## Sugars and organic acids in fasting human plasma at baseline, usual physical activity arm (HILIC LC-MS)

Participants were adults aged about 55 to 73 with no cognitive symptoms but a family history and genetic risk of Alzheimer's disease, randomized to the usual-activity control arm of a 26-week exercise trial. Fasting plasma from their baseline visit was analysed by hydrophilic interaction LC-MS/MS in negative-ion mode. This captures highly polar compounds such as sugars and carboxylic acids.

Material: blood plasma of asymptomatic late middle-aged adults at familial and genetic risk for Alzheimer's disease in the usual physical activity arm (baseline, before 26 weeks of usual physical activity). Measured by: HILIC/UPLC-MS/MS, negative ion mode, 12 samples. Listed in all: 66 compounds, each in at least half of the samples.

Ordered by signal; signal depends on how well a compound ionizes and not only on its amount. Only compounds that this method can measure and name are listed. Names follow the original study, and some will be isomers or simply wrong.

| rank | metabolite |
| --- | --- |
| 1 | Glucose |
| 2 | Lactic acid |
| 3 | Threonic acid |
| 4 | 2-Hydroxybutyric acid or 2-Hydroxyisobutyric acid |
| 5 | Erythronic acid (tentative) |
| 6 | 2-Oxoglutaric acid |
| 7 | 2-Hydroxyisovaleric acid |
| 8 | Pyruvic acid |
| 9 | Mannose |
| 10 | Glyceric acid |
| 11 | 3-Hydroxybutyric acid |
| 12 | N-Acetylalanine |
| 13 | myo-Inositol |
| 14 | 3-Hydroxyisobutyric acid |
| 15 | Fructose |
| 16 | N-Acetylserine |
| 17 | Gluconic acid |
| 18 | N-Acetylthreonine |
| 19 | Arabonic acid or Xylonic acid |
| 20 | Ethylmalonic acid |
| 21 | Ribulonic acid or Xylulonic acid (tentative) |
| 22 | Succinic acid |
| 23 | Quinic acid |
| 24 | Xanthine |
| 25 | Allantoin |
| 26 | 2-Keto-3-deoxygluconic acid |
| 27 | alpha-Ketoglutaramate (tentative) |
| 28 | Ribonic acid |
| 29 | 2-Oxobutyric acid |
| 30 | Arabitol or Xylitol |
| 31 | Salicylic acid |
| 32 | Mannitol or Sorbitol |
| 33 | Fumaric acid |
| 34 | 3-Hydroxy-3-methylglutaric acid |
| 35 | Methylmalonic acid |
| 36 | Perfluorooctanesulfonic acid |
| 37 | 5-Acetylamino-6-amino-3-methyluracil |
| 38 | Gulonic acid (tentative) |
| 39 | Erythritol |
| 40 | Glucuronic acid |
| 41 | 5-Acetylamino-6-formylamino-3-methyluracil |
| 42 | Guanidoacetic acid |
| 43 | Orotic acid |
| 44 | 2,3-Dihydroxyisovaleric acid |
| 45 | Maleic acid |
| 46 | Galactonic acid |
| 47 | Dihydroorotic acid |
| 48 | 3-Methylglutaconic acid |
| 49 | Succinimide |
| 50 | Arabinose |
| 51 | FA 7:1;DC (tentative) |
| 52 | PG 18:0/18:1 |
| 53 | Methylsuccinic acid |
| 54 | Gentisic acid |
| 55 | N-Formylanthranilic acid |
| 56 | Xylose |
| 57 | 4-Hydroxy-2-oxoglutaric acid |
| 58 | Glutaric acid |
| 59 | Ribitol |
| 60 | Azelaic acid |
| 61 | Isocitric lactone |
| 62 | allo-Threonine |
| 63 | Hydantoin-5-propionic acid |
| 64 | Dihydrocaffeic acid sulfate |
| 65 | N-Acetylglutamine |
| 66 | Orotidine |

Glucose dominates, followed by lactate, with threonic acid and 2-hydroxybutyric acid next. Caffeine breakdown products such as 5-acetylamino-6-amino-3-methyluracil and the plant-derived quinic acid reflect diet.